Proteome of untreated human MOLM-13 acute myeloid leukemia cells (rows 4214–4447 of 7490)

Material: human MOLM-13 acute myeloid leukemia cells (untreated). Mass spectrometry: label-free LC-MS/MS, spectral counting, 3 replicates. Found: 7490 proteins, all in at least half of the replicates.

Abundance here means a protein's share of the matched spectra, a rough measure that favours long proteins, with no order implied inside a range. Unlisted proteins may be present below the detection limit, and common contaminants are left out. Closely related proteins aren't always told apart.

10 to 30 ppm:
ABCA4 (Retinal-specific phospholipid-transporting ATPase ABCA4) [P78363]; ABCC8 (ATP-binding cassette sub-family C member 8) [Q09428]; ACOT11 (Acyl-coenzyme A thioesterase 11) [Q8WXI4]; ADSS1 (Adenylosuccinate synthetase isozyme 1) [Q8N142]; AIG1 (Androgen-induced gene 1 protein) [Q9NVV5]; ANAPC5 (Anaphase-promoting complex subunit 5) [Q9UJX4]; ANPEP (Aminopeptidase N) [P15144]; AP1S2 (AP-1 complex subunit sigma-2) [P56377]; AP4E1 (AP-4 complex subunit epsilon-1) [Q9UPM8]; ARHGAP25 (Rho GTPase-activating protein 25) [P42331]; ARHGAP30 (Rho GTPase-activating protein 30) [Q7Z6I6]; ARHGAP33 (Rho GTPase-activating protein 33) [O14559]; ARHGEF5 (Rho guanine nucleotide exchange factor 5) [Q12774]; ARMCX3 (Armadillo repeat-containing X-linked protein 3) [Q9UH62]; ARNT (Aryl hydrocarbon receptor nuclear translocator) [P27540]; ATOX1 (Copper transport protein ATOX1) [O00244]; ATP8A2 (Phospholipid-transporting ATPase IB) [Q9NTI2].
ATXN3L (Ataxin-3-like protein) [Q9H3M9]; BAG3 (BAG family molecular chaperone regulator 3) [O95817]; BBS2 (BBSome complex member BBS2) [Q9BXC9]; BCAP29 (B-cell receptor-associated protein 29) [Q9UHQ4]; BCOR (BCL-6 corepressor) [Q6W2J9]; BCS1L (Mitochondrial chaperone BCS1) [Q9Y276]; BECN1 (Beclin-1) [Q14457]; BLTP1 (Bridge-like lipid transfer protein family member 1) [Q2LD37]; BLTP2 (Bridge-like lipid transfer protein family member 2) [Q14667]; BORCS6 (BLOC-1-related complex subunit 6) [Q96GS4]; BTRC (F-box/WD repeat-containing protein 1A) [Q9Y297]; C11orf54 (Ester hydrolase C11orf54) [Q9H0W9]; CACNG8 (Voltage-dependent calcium channel gamma-8 subunit) [Q8WXS5]; CADM1 (Cell adhesion molecule 1) [Q9BY67]; CARD8 (Caspase recruitment domain-containing protein 8) [Q9Y2G2]; CCNH (Cyclin-H) [P51946]; CCNK (Cyclin-K) [O75909].
CD109 (CD109 antigen) [Q6YHK3]; CD2AP (CD2-associated protein) [Q9Y5K6]; CDK5RAP1 (Mitochondrial tRNA methylthiotransferase CDK5RAP1) [Q96SZ6]; CEFIP (Cardiac-enriched FHL2-interacting protein) [Q711Q0]; CELSR2 (Cadherin EGF LAG seven-pass G-type receptor 2) [Q9HCU4]; CELSR3 (Cadherin EGF LAG seven-pass G-type receptor 3) [Q9NYQ7]; CENPC (Centromere protein C) [Q03188]; CEP85 (Centrosomal protein of 85 kDa) [Q6P2H3]; CFAP58 (Cilia- and flagella-associated protein 58) [Q5T655]; CHEK2 (Serine/threonine-protein kinase Chk2) [O96017]; CHFR (E3 ubiquitin-protein ligase CHFR) [Q96EP1]; CISD2 (CDGSH iron-sulfur domain-containing protein 2) [Q8N5K1]; CKS2 (Cyclin-dependent kinases regulatory subunit 2) [P33552]; CMC1 (COX assembly mitochondrial protein homolog) [Q7Z7K0]; CMC2 (COX assembly mitochondrial protein 2 homolog) [Q9NRP2]; CNGB1 (Cyclic nucleotide-gated channel beta-1) [Q14028]; CNTN6 (Contactin-6) [Q9UQ52].
COL24A1 (Collagen alpha-1(XXIV) chain) [Q17RW2]; COL28A1 (Collagen alpha-1(XXVIII) chain) [Q2UY09]; COL4A2 (Collagen alpha-2(IV) chain) [P08572]; COL5A2 (Collagen alpha-2(V) chain) [P05997]; COMMD10 (COMM domain-containing protein 10) [Q9Y6G5]; COX20 (Cytochrome c oxidase assembly protein COX20, mitochondrial) [Q5RI15]; COX6A1 (Cytochrome c oxidase subunit 6A1, mitochondrial) [P12074]; COX7A2L (Cytochrome c oxidase subunit 7A2-like, mitochondrial) [O14548]; CPSF4 (Cleavage and polyadenylation specificity factor subunit 4) [O95639]; CRB2 (Protein crumbs homolog 2) [Q5IJ48]; CST7 (Cystatin-F) [O76096]; CTNND1 (Catenin delta-1) [O60716]; CYLD (Ubiquitin carboxyl-terminal hydrolase CYLD) [Q9NQC7]; DHDDS (Dehydrodolichyl diphosphate synthase complex subunit DHDDS) [Q86SQ9]; DNAH3 (Dynein axonemal heavy chain 3) [Q8TD57]; DNAJC21 (DnaJ homolog subfamily C member 21) [Q5F1R6]; DOP1A (Protein DOP1A) [Q5JWR5].
DSCAML1 (Cell adhesion molecule DSCAML1) [Q8TD84]; EFCAB6 (EF-hand calcium-binding domain-containing protein 6) [Q5THR3]; ELOVL5 (Very long chain fatty acid elongase 5) [Q9NYP7]; ENPP2 (Autotaxin) [Q13822]; ESS2 (Splicing factor ESS-2 homolog) [Q96DF8]; EXOSC4 (Exosome complex component RRP41) [Q9NPD3]; FBXO11 (F-box only protein 11) [Q86XK2]; FBXO6 (F-box only protein 6) [Q9NRD1]; FGFR2 (Fibroblast growth factor receptor 2) [P21802]; FNIP1 (Folliculin-interacting protein 1) [Q8TF40]; FSAF1 (40S small subunit processome assembly factor 1) [Q8NDD1]; GALNT16 (Polypeptide N-acetylgalactosaminyltransferase 16) [Q8N428]; GEMIN2 (Gem-associated protein 2) [O14893]; GLMP (Glycosylated lysosomal membrane protein) [Q8WWB7]; GOLIM4 (Golgi integral membrane protein 4) [O00461]; GPAT4 (Glycerol-3-phosphate acyltransferase 4) [Q86UL3]; GPN3 (GPN-loop GTPase 3) [Q9UHW5].
GSDMA (Gasdermin-A) [Q96QA5]; GSKIP (GSK3B-interacting protein) [Q9P0R6]; H1-10 (Histone H1.10) [Q92522]; HEATR6 (HEAT repeat-containing protein 6) [Q6AI08]; IL1RL1 (Interleukin-1 receptor-like 1) [Q01638]; IL3RA (Interleukin-3 receptor subunit alpha) [P26951]; ING4 (Inhibitor of growth protein 4) [Q9UNL4]; IPP (Actin-binding protein IPP) [Q9Y573]; IQCN (IQ domain-containing protein N) [Q9H0B3]; ISY1 (Pre-mRNA-splicing factor ISY1 homolog) [Q9ULR0]; KDM5A (Lysine-specific demethylase 5A) [P29375]; KDM6B (Lysine-specific demethylase 6B) [O15054]; KHDC4 (KH homology domain-containing protein 4) [Q7Z7F0]; KIAA1549L (UPF0606 protein KIAA1549L) [Q6ZVL6]; KIDINS220 (Kinase D-interacting substrate of 220 kDa) [Q9ULH0]; KIF1A (Kinesin-like protein KIF1A) [Q12756]; KIF21B (Kinesin-like protein KIF21B) [O75037].
KMT2A (Histone-lysine N-methyltransferase 2A) [Q03164]; KMT2B (Histone-lysine N-methyltransferase 2B) [Q9UMN6]; L1TD1 (LINE-1 type transposase domain-containing protein 1) [Q5T7N2]; LANCL1 (Glutathione S-transferase LANCL1) [O43813]; LCORL (Ligand-dependent nuclear receptor corepressor-like protein) [Q8N3X6]; LRRC57 (Leucine-rich repeat-containing protein 57) [Q8N9N7]; LRRK2 (Leucine-rich repeat serine/threonine-protein kinase 2) [Q5S007]; MALSU1 (Mitochondrial assembly of ribosomal large subunit protein 1) [Q96EH3]; MAP1A (Microtubule-associated protein 1A) [P78559]; MAP1B (Microtubule-associated protein 1B) [P46821]; MAP2K4 (Dual specificity mitogen-activated protein kinase kinase 4) [P45985]; MAP3K1 (Mitogen-activated protein kinase kinase kinase 1) [Q13233]; MAPK7 (Mitogen-activated protein kinase 7) [Q13164]; MAPKAPK2 (MAP kinase-activated protein kinase 2) [P49137]; MBD4 (Methyl-CpG-binding domain protein 4) [O95243]; MCRIP1 (Mapk-regulated corepressor-interacting protein 1) [C9JLW8]; MEGF6 (Multiple epidermal growth factor-like domains protein 6) [O75095].
MGST1 (Microsomal glutathione S-transferase 1) [P10620]; MMGT1 (ER membrane protein complex subunit 5) [Q8N4V1]; MNAT1 (CDK-activating kinase assembly factor MAT1) [P51948]; MOCOS (Molybdenum cofactor sulfurase) [Q96EN8]; MORF4L2 (Mortality factor 4-like protein 2) [Q15014]; MRPL27 (Large ribosomal subunit protein bL27m) [Q9P0M9]; MRPL55 (Large ribosomal subunit protein mL55) [Q7Z7F7]; MT-ND4 (NADH-ubiquinone oxidoreductase chain 4) [P03905]; MT-ND5 (NADH-ubiquinone oxidoreductase chain 5) [P03915]; MTIF2 (Translation initiation factor IF-2, mitochondrial) [P46199]; MTMR14 (Phosphatidylinositol-3,5-bisphosphate 3-phosphatase MTMR14) [Q8NCE2]; MTMR9 (Myotubularin-related protein 9) [Q96QG7]; MTR (Methionine synthase) [Q99707]; MYBPC2 (Myosin-binding protein C, fast-type) [Q14324]; MYDGF (Myeloid-derived growth factor) [Q969H8]; MYH15 (Myosin-15) [Q9Y2K3]; NAPG (Gamma-soluble NSF attachment protein) [Q99747].
NF1 (Neurofibromin) [P21359]; NGLY1 (Peptide-N(4)-(N-acetyl-beta-glucosaminyl)asparagine amidase) [Q96IV0]; NPAT (Protein NPAT) [Q14207]; NXF3 (Nuclear RNA export factor 3) [Q9H4D5]; OPRM1 (Mu-type opioid receptor) [P35372]; PDZD2 (PDZ domain-containing protein 2) [O15018]; PEF1 (Peflin) [Q9UBV8]; PEX5 (Peroxisomal targeting signal 1 receptor) [P50542]; PIK3C2A (Phosphatidylinositol 4-phosphate 3-kinase C2 domain-containing subunit alpha) [O00443]; PIK3R5 (Phosphoinositide 3-kinase regulatory subunit 5) [Q8WYR1]; PIP5K1B (Phosphatidylinositol 4-phosphate 5-kinase type-1 beta) [O14986]; PJA2 (E3 ubiquitin-protein ligase Praja-2) [O43164]; PLEKHA6 (Pleckstrin homology domain-containing family A member 6) [Q9Y2H5]; PLEKHG4B (Pleckstrin homology domain-containing family G member 4B) [Q96PX9]; PLS1 (Plastin-1) [Q14651]; PNISR (Arginine/serine-rich protein PNISR) [Q8TF01]; POLE (DNA polymerase epsilon catalytic subunit A) [Q07864].
POLR1F (DNA-directed RNA polymerase I subunit RPA43) [Q3B726]; POLR2L (DNA-directed RNA polymerases I, II, and III subunit RPABC5) [P62875]; POTEA (POTE ankyrin domain family member A) [Q6S8J7]; PPIL3 (Peptidyl-prolyl cis-trans isomerase-like 3) [Q9H2H8]; PPP4R1 (Serine/threonine-protein phosphatase 4 regulatory subunit 1) [Q8TF05]; PPP6R2 (Serine/threonine-protein phosphatase 6 regulatory subunit 2) [O75170]; PTPRB (Receptor-type tyrosine-protein phosphatase beta) [P23467]; PTPRD (Receptor-type tyrosine-protein phosphatase delta) [P23468]; PWWP3A (PWWP domain-containing DNA repair factor 3A) [Q2TAK8]; RABGAP1L (Rab GTPase-activating protein 1-like) [Q5R372]; RANBP17 (Ran-binding protein 17) [Q9H2T7]; RARS2 (Probable arginine--tRNA ligase, mitochondrial) [Q5T160]; REV1 (DNA repair protein REV1) [Q9UBZ9]; REXO2 (Oligoribonuclease, mitochondrial) [Q9Y3B8]; RGS14 (Regulator of G-protein signaling 14) [O43566]; RHPN2 (Rhophilin-2) [Q8IUC4]; RIMBP3C/RIMBP3B/RIMBP3 (RIMS-binding protein 3C) [A6NJZ7].
RLIG1 (RNA ligase 1) [Q8N999]; RPS6KB1 (Ribosomal protein S6 kinase beta-1) [P23443]; RXRB (Retinoic acid receptor RXR-beta) [P28702]; RXRG (Retinoic acid receptor RXR-gamma) [P48443]; SAGE1 (Sarcoma antigen 1) [Q9NXZ1]; SCD (Stearoyl-CoA desaturase) [O00767]; SETDB2 (Histone-lysine N-methyltransferase SETDB2) [Q96T68]; SFI1 (Protein SFI1 homolog) [A8K8P3]; SGPL1 (Sphingosine-1-phosphate lyase 1) [O95470]; SGSM2 (Small G protein signaling modulator 2) [O43147]; SHC3 (SHC-transforming protein 3) [Q92529]; SHMT1 (Serine hydroxymethyltransferase, cytosolic) [P34896]; SIGLEC15 (Sialic acid-binding Ig-like lectin 15) [Q6ZMC9]; SIGMAR1 (Sigma non-opioid intracellular receptor 1) [Q99720]; SIKE1 (Suppressor of IKBKE 1) [Q9BRV8]; SIPA1 (Signal-induced proliferation-associated protein 1) [Q96FS4]; SIRPB1 (Signal-regulatory protein beta-1) [O00241].
SLC12A9 (Solute carrier family 12 member 9) [Q9BXP2]; SLC27A4 (Long-chain fatty acid transport protein 4) [Q6P1M0]; SMG6 (Telomerase-binding protein EST1A) [Q86US8]; SMG7 (Nonsense-mediated mRNA decay factor SMG7) [Q92540]; SNUPN (Snurportin-1) [O95149]; SNX4 (Sorting nexin-4) [O95219]; SPC25 (Kinetochore protein Spc25) [Q9HBM1]; STK38 (Serine/threonine-protein kinase 38) [Q15208]; STX18 (Syntaxin-18) [Q9P2W9]; SUCO (SUN domain-containing ossification factor) [Q9UBS9]; SUSD1 (Sushi domain-containing protein 1) [Q6UWL2]; SVEP1 (Sushi, von Willebrand factor type A, EGF and pentraxin domain-containing protein 1) [Q4LDE5]; SYNGR2 (Synaptogyrin-2) [O43760]; TAF10 (Transcription initiation factor TFIID subunit 10) [Q12962]; TBC1D2 (TBC1 domain family member 2A) [Q9BYX2]; TBC1D4 (TBC1 domain family member 4) [O60343]; TCHHL1 (Trichohyalin-like protein 1) [Q5QJ38].
TDRD3 (Tudor domain-containing protein 3) [Q9H7E2]; TDRD9 (ATP-dependent RNA helicase TDRD9) [Q8NDG6]; TENM3 (Teneurin-3) [Q9P273]; TEX15 (Testis-expressed protein 15) [Q9BXT5]; THAP11 (THAP domain-containing protein 11) [Q96EK4]; TJP1 (Tight junction protein 1) [Q07157]; TMEM161A (Transmembrane protein 161A) [Q9NX61]; TNRC6C (Trinucleotide repeat-containing gene 6C protein) [Q9HCJ0]; TRAFD1 (TRAF-type zinc finger domain-containing protein 1) [O14545]; TRERF1 (Transcriptional-regulating factor 1) [Q96PN7]; TTI2 (TELO2-interacting protein 2) [Q6NXR4]; TUBE1 (Tubulin epsilon chain) [Q9UJT0]; TUT4 (Terminal uridylyltransferase 4) [Q5TAX3]; TXLNG (Gamma-taxilin) [Q9NUQ3]; TXNDC11 (Thioredoxin domain-containing protein 11) [Q6PKC3]; UBA7 (Ubiquitin-like modifier-activating enzyme 7) [P41226]; UBE2E1 (Ubiquitin-conjugating enzyme E2 E1) [P51965].
UQCC2 (Ubiquinol-cytochrome c reductase complex assembly factor 2) [Q9BRT2]; VAV2 (Guanine nucleotide exchange factor VAV2) [P52735]; VPS39 (Vam6/Vps39-like protein) [Q96JC1]; VPS50 (Syndetin) [Q96JG6]; WWC2 (Protein WWC2) [Q6AWC2]; XPO6 (Exportin-6) [Q96QU8]; XP_001715206.1 (LOW QUALITY PROTEIN: hemicentin-2); XYLT1 (Xylosyltransferase 1) [Q86Y38]; YIPF3 (Protein YIPF3) [Q9GZM5]; ZBED4 (Zinc finger BED domain-containing protein 4) [O75132]; ZDBF2 (DBF4-type zinc finger-containing protein 2) [Q9HCK1]; ZDHHC20 (Palmitoyltransferase ZDHHC20) [Q5W0Z9]; ZNF592 (Zinc finger protein 592) [Q92610].